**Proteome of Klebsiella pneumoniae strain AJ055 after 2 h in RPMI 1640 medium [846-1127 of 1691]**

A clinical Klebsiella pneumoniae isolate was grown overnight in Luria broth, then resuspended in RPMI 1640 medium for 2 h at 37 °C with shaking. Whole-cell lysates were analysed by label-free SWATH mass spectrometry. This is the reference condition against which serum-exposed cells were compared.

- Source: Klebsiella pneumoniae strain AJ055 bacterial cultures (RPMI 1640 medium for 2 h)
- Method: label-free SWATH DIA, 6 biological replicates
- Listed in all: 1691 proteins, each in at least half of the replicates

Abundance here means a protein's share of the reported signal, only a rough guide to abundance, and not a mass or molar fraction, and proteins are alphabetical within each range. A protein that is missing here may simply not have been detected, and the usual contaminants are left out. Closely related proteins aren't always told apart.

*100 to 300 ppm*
Gene	Protein name
darP	Dual-action ribosomal maturation protein DarP
ddc	aspartate aminotransferase family protein
dppF	ABC transporter ATP-binding protein
glgX	Glycogen debranching enzyme
gltL	amino acid ABC transporter ATP-binding protein
hemH	Ferrochelatase
hisF	Imidazole glycerol phosphate synthase subunit HisF
hpcD	5-carboxymethyl-2-hydroxymuconate Delta-isomerase
ilvA	threonine ammonia-lyase, biosynthetic
ilvG	acetolactate synthase 2 catalytic subunit
iolH	sugar phosphate isomerase/epimerase
KPK_0063	nuclear transport factor 2 family protein
KPK_0229	insulinase family protein
KPK_0518	outer membrane lipid asymmetry maintenance protein MlaD
KPK_0596	Gfo/Idh/MocA family oxidoreductase
KPK_0661	SH3 domain-containing protein
KPK_1216	thioredoxin TrxC
KPK_1452	TIGR01777 family protein
KPK_1538	Nucleoid-associated protein KPK_1538
KPK_1725	adenosylhomocysteinase
KPK_1815	L,D-transpeptidase
KPK_1927	tellurite resistance TerB family protein
KPK_2157	Putative phosphoenolpyruvate synthase regulatory protein
KPK_2389	oxidoreductase
KPK_3087	aldo/keto reductase
KPK_3507	isochorismatase family protein
KPK_3511	iron uptake system protein EfeO
KPK_3715	ABC-F family ATPase
KPK_4285	transcriptional regulator BolA
KPK_4287	Putative lipoprotein
KPK_5047	autotransporter assembly complex protein TamB
KPK_5306	PTS lactose/cellobiose transporter subunit IIA
ldcC	lysine decarboxylase LdcC
lpxA	Acyl-[acyl-carrier-protein]--UDP-N-acetylglucosamine O-acyltransferase
mak	fructokinase
malP	maltodextrin phosphorylase
modA	molybdate ABC transporter substrate-binding protein
mug	G/U mismatch-specific DNA glycosylase
mutS	DNA mismatch repair protein MutS
nagZ	Beta-hexosaminidase
otsB	trehalose-phosphatase
paaE	phenylacetate-CoA oxygenase/reductase subunit PaaK
pcnB	polynucleotide adenylyltransferase
pdxA	4-hydroxythreonine-4-phosphate dehydrogenase PdxA
ppiA	peptidylprolyl isomerase A
prfB	Peptide chain release factor 2
pspA	phage shock protein PspA
ptsN	PTS IIA-like nitrogen regulatory protein PtsN
purK	5-(carboxyamino)imidazole ribonucleotide synthase
pxpA	5-oxoprolinase subunit A
pyrE	Orotate phosphoribosyltransferase
pyrF	Orotidine 5'-phosphate decarboxylase
ribB	3,4-dihydroxy-2-butanone 4-phosphate synthase
ribD	bifunctional diaminohydroxyphosphoribosylaminopyrimidine deaminase/5-amino-6-(5-phosphoribosylamino)uracil reductase RibD
rob	MDR efflux pump AcrAB transcriptional activator RobA
rof	Rho-binding antiterminator
seqA	replication initiation negative regulator SeqA
slp	Slp family lipoprotein
tatE	twin-arginine translocase subunit TatE
thiG	Thiazole synthase
ubiK	accessory factor UbiK family protein
waaA	3-deoxy-D-manno-octulosonic acid transferase

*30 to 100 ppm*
Gene name	Protein
aas	Bifunctional protein Aas
actP	Cation/acetate symporter ActP
amyA	alpha-amylase
ansA	L-asparaginase 1
apt	Adenine phosphoribosyltransferase
araF	arabinose ABC transporter substrate-binding protein
argD	aspartate aminotransferase family protein
arnA	Bifunctional polymyxin resistance protein ArnA
aroC	Chorismate synthase
aroD	3-dehydroquinate dehydratase
aroG	3-deoxy-7-phosphoheptulonate synthase AroG
aroH	3-deoxy-7-phosphoheptulonate synthase AroH
artJ	arginine ABC transporter substrate-binding protein
asmA	outer membrane assembly protein AsmA
bcsE	cellulose biosynthesis protein BcsE
betA	Oxygen-dependent choline dehydrogenase
budC	(S)-acetoin forming diacetyl reductase
cmoA	Carboxy-S-adenosyl-L-methionine synthase
cobI	cobalt-factor II C(20)-methyltransferase
corC	magnesium/cobalt transporter CorC
cpxA	envelope stress sensor histidine kinase CpxA
cpxP	cell-envelope stress modulator CpxP
crl	sigma factor-binding protein Crl
cstA	carbon starvation protein CstA
cueO	multicopper oxidase CueO
cysB	HTH-type transcriptional regulator CysB
cysH	Phosphoadenosine 5'-phosphosulfate reductase
dapE	Succinyl-diaminopimelate desuccinylase
degS	serine endoprotease DegS
deoA	Thymidine phosphorylase
dnaX	DNA polymerase III subunit gamma/tau
fadR	Fatty acid metabolism regulator protein
fdx	ISC system 2Fe-2S type ferredoxin
fic	putative adenosine monophosphate-protein transferase Fic
fimC	molecular chaperone FimC, partial
folA	type 3 dihydrofolate reductase
folC	bifunctional tetrahydrofolate synthase/dihydrofolate synthase
folE	GTP cyclohydrolase 1
fpr	ferredoxin--NADP(+) reductase
fruA	PTS fructose transporter subunit IIBC
fruB	fused PTS fructose transporter subunit IIA/HPr protein
fsa	Fructose-6-phosphate aldolase
ftnA	non-heme ferritin
ftsE	cell division ATP-binding protein FtsE
ftsX	cell division protein FtsX
galT	galactose-1-phosphate uridylyltransferase
garR	2-hydroxy-3-oxopropionate reductase
glnD	bifunctional uridylyltransferase/uridylyl-removing protein GlnD
glnE	Bifunctional glutamine synthetase adenylyltransferase/adenylyl-removing enzyme
glnQ	glutamine ABC transporter ATP-binding protein GlnQ
gloA	lactoylglutathione lyase
glpT	glycerol-3-phosphate transporter
gltJ	amino acid ABC transporter permease
gmk	guanylate kinase
gph	phosphoglycolate phosphatase
gpmB	Probable phosphoglycerate mutase GpmB
gpsA	Glycerol-3-phosphate dehydrogenase [NAD(P)+]
guaC	GMP reductase
hemE	Uroporphyrinogen decarboxylase
hflX	GTPase HflX
hosA	MarR family transcriptional regulator
hpaH	2-oxo-hepta-3-ene-1,7-dioic acid hydratase
hutG	Formimidoylglutamase
hycG	NADH-quinone oxidoreductase subunit NuoB
hypB	hydrogenase nickel incorporation protein HypB
ilvI	acetolactate synthase 3 large subunit
iscU	Fe-S cluster assembly scaffold IscU
ispH	4-hydroxy-3-methylbut-2-enyl diphosphate reductase
kdsD	arabinose-5-phosphate isomerase KdsD
KPK_0048	Uncharacterized protein YicS
KPK_0082	AsmA family protein
KPK_0151	Cytoplasmic protein
KPK_0239	iron-containing alcohol dehydrogenase
KPK_0386	transcriptional regulator
KPK_0521	BolA family iron metabolism protein IbaG
KPK_0563	NAD-dependent epimerase/dehydratase family protein
KPK_0663	inorganic triphosphatase
KPK_0700	Uncharacterized protein
KPK_0719	DUF2884 family protein
KPK_0758	2-octaprenyl-3-methyl-6-methoxy-1,4-benzoquinol hydroxylase
KPK_0809	N-acetyltransferase
KPK_0862	LacI family DNA-binding transcriptional regulator
KPK_1201	SMP-30/gluconolactonase/LRE family protein
KPK_1327	neutral zinc metallopeptidase
KPK_1360	GNAT family acetyltransferase
KPK_1435	aspartate-semialdehyde dehydrogenase
KPK_1467	pyridoxal phosphate-dependent aminotransferase
KPK_1496	nicotinamide mononucleotide deamidase-related protein YfaY
KPK_1610	iron-sulfur cluster carrier protein ApbC
KPK_1866	L-cystine ABC transporter ATP-binding protein YecC
KPK_1933	DUF2511 domain-containing protein
KPK_1938	DUF1480 family protein
KPK_1940	PqiB family protein
KPK_1942	GAF domain-containing protein
KPK_1984	SpoVR family protein
KPK_2004	extracellular solute-binding protein
KPK_2080	Protein YchN
KPK_2123	YciI family protein
KPK_2186	LysM peptidoglycan-binding domain-containing protein
KPK_2444	YncE family protein
KPK_2532	FdhF/YdeP family oxidoreductase
KPK_2738	GNAT family N-acetyltransferase
KPK_3092	glyoxalase/bleomycin resistance/dioxygenase family protein
KPK_3105	L-Ala-D/L-Glu epimerase
KPK_3154	DeoR/GlpR transcriptional regulator
KPK_3392	EAL domain-containing protein
KPK_3434	sugar-binding transcriptional regulator
KPK_3478	UPF0502 protein KPK_3478
KPK_3481	lipoprotein
KPK_3569	acylphosphatase
KPK_3615	UPF0434 protein KPK_3615
KPK_3626	YcaO domain-containing protein
KPK_3627	formate transporter FocA
KPK_3636	replication-associated recombination protein A
KPK_3652	ATP-dependent endonuclease
KPK_3721	aldo/keto reductase
KPK_3738	DNA-binding protein YbiB
KPK_3775	kinase inhibitor
KPK_3847	biotin-dependent carboxyltransferase family protein
KPK_3848	5-oxoprolinase subunit PxpB
KPK_3915	deaminated glutathione amidase
KPK_4092	lysine decarboxylase CadA
KPK_4206	ABC transporter permease
KPK_4227	Nucleoid-associated protein KPK_4227
KPK_4253	extracellular solute-binding protein
KPK_4308	activator of HSP90 ATPase
KPK_4494	class II glutamine amidotransferase
KPK_4498	amidohydrolase
KPK_4509	SAM-dependent methyltransferase
KPK_4601	ABC transporter ATP-binding protein
KPK_4998	inosose isomerase
KPK_5102	tRNA (adenosine(37)-N6)-threonylcarbamoyltransferase complex ATPase subunit type 1 TsaE
KPK_5231	MmcQ/YjbR family DNA-binding protein
KPK_5240	cupin domain-containing protein
KPK_5514	DUF1040 family protein
lepB	signal peptidase I
lexA	LexA repressor
lipA	Lipoyl synthase
livJ	branched-chain amino acid ABC transporter substrate-binding protein
lolA	Outer-membrane lipoprotein carrier protein
lsrK	autoinducer-2 kinase
ltaE	low-specificity L-threonine aldolase
melA	alpha-glucosidase/alpha-galactosidase
metE	5-methyltetrahydropteroyltriglutamate--homocysteine methyltransferase
metF	methylenetetrahydrofolate reductase
metJ	Met repressor
minC	Probable septum site-determining protein MinC
mnmA	tRNA-specific 2-thiouridylase MnmA
modE	molybdenum-dependent transcriptional regulator
moeA	molybdopterin molybdotransferase MoeA
mraZ	Transcriptional regulator MraZ
msbA	lipid A ABC transporter ATP-binding protein/permease MsbA
msrA	Peptide methionine sulfoxide reductase MsrA
mukE	chromosome partition protein MukE
mukF	Chromosome partition protein MukF
murD	UDP-N-acetylmuramoyl-L-alanine--D-glutamate ligase
murI	Glutamate racemase
nadC	carboxylating nicotinate-nucleotide diphosphorylase
nadR	multifunctional transcriptional regulator/nicotinamide-nucleotide adenylyltransferase/ribosylnicotinamide kinase NadR
nirD	nitrite reductase small subunit NirD
npdA	NAD-dependent protein deacylase
nqrC	Na(+)-translocating NADH-quinone reductase subunit C
nqrF	NADH:ubiquinone reductase (Na(+)-transporting) subunit F
oxyR	DNA-binding transcriptional regulator OxyR
paaX	phenylacetic acid degradation operon negative regulatory protein PaaX
pcp	Pyrrolidone-carboxylate peptidase
pduC	propanediol dehydratase large subunit PduC
pdxH	pyridoxamine 5'-phosphate oxidase
pdxJ	pyridoxine 5'-phosphate synthase
pheA	bifunctional chorismate mutase/prephenate dehydratase
plsC	1-acylglycerol-3-phosphate O-acyltransferase
ppiC_2	peptidylprolyl isomerase C
prfA	Peptide chain release factor 1
prfC	Peptide chain release factor 3
prmA	Ribosomal protein L11 methyltransferase
proP	proline/glycine betaine transporter ProP
proX	proline/glycine betaine ABC transporter substrate-binding protein ProX
queF	NADPH-dependent 7-cyano-7-deazaguanine reductase
rapZ	RNase adapter protein RapZ
rcsF	Rcs stress response system protein RcsF
rdgB	XTP/dITP diphosphatase
rdgC	Recombination-associated protein RdgC
rhlE	ATP-dependent RNA helicase RhlE
rihA	Pyrimidine-specific ribonucleoside hydrolase RihA
rimO	Ribosomal protein uS12 methylthiotransferase RimO
rlmB	23S rRNA (guanosine(2251)-2'-O)-methyltransferase RlmB
rlmL	Ribosomal RNA large subunit methyltransferase K/L
rlmM	Ribosomal RNA large subunit methyltransferase M
rluB	23S rRNA pseudouridine(2605) synthase RluB
rnd	ribonuclease D
rpmE	Large ribosomal subunit protein bL31
rseA	anti-sigma-E factor RseA
rsgA	Small ribosomal subunit biogenesis GTPase RsgA
rsmE	16S rRNA (uracil(1498)-N(3))-methyltransferase
rsmH	Ribosomal RNA small subunit methyltransferase H
ruvB	Holliday junction branch migration complex subunit RuvB
sdaB	L-serine ammonia-lyase
secB	Protein-export protein SecB
serB	phosphoserine phosphatase
sppA	signal peptide peptidase SppA
sufI	cell division protein FtsP
sufS	Cysteine desulfurase
surE	5'/3'-nucleotidase SurE
tesA	multifunctional acyl-CoA thioesterase I/protease I/lysophospholipase L1
tmk	Thymidylate kinase
trmJ	tRNA (cytosine(32)/uridine(32)-2'-O)-methyltransferase TrmJ
trpA	Tryptophan synthase alpha chain
tsaD	tRNA N6-adenosine threonylcarbamoyltransferase
tyrA	bifunctional chorismate mutase/prephenate dehydrogenase
ubiD	3-octaprenyl-4-hydroxybenzoate carboxy-lyase
ubiJ	SCP2 domain-containing protein
uspC	universal stress protein UspC
uvrB	UvrABC system protein B
uxuA	mannonate dehydratase
vdh	aldehyde dehydrogenase
wzzE	ECA polysaccharide chain length modulation protein
xylB_1	xylulokinase
yidA	sugar-phosphatase
yliI	PQQ-dependent sugar dehydrogenase
zipA	Cell division protein ZipA